**Rv1920 Probable membrane protein in Mycobacterium tuberculosis**

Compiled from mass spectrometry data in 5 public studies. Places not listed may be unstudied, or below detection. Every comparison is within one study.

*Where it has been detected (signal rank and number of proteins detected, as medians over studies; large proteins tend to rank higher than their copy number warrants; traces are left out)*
• cultured cells  no. 890 of 2500 (5 studies, 480 to 1100)

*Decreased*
• Mycobacterium tuberculosis H37Rv cultures in Sauton's medium | zinc-limited vs zinc-replete medium | 2.8-fold (n=3)
• Mycobacterium tuberculosis H37Ra cells grown in 7H9 medium with OADC | corramycin (0.125x MIC, 5 d) vs DMSO | 3.2-fold (n=4)